rbcL – Ribulose bisphosphate carboxylase large chain, Triticum aestivum

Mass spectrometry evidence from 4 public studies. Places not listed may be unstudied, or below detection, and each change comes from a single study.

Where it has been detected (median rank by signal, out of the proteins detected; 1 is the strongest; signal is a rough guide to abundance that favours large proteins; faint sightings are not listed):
  leaf [#8 of 2100 (2 studies)]
  starchy endosperm [#290 of 830 (1 study)]
  aleurone [#440 of 810 (1 study)]
  endosperm transfer cells [#520 of 900 (1 study)]

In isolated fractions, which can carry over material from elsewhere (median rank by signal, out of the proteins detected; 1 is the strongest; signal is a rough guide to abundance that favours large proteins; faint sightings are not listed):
  leaf, chloroplasts [#16 of 550 (1 study)]

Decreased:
  drought (20% PEG-6000, 8 days) vs control, in leaves of hydroponically grown wheat seedlings (cultivar Leningradskaya 6): 1.7-fold (n=3)